Taxifolin

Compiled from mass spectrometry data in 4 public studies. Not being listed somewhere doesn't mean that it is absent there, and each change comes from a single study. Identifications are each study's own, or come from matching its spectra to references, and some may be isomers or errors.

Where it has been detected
  caryopsis (Oryza sativa); 1 study
  fruit (Prunus armeniaca); 1 study
  feces (microbial community with Homo sapiens); 1 study

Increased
  mature seeds (caryopses) of rice; cultivar Kasalath (indica) vs cultivar Nipponbare (japonica): 48× (n=4)

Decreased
  phloem of green ash (Fraxinus pennsylvanica) trees infested by emerald ash borer, sampled in a natural forest; infested gallery phloem vs adjacent uninfested phloem: quantified only in Green ash adjacent phloem (n=4)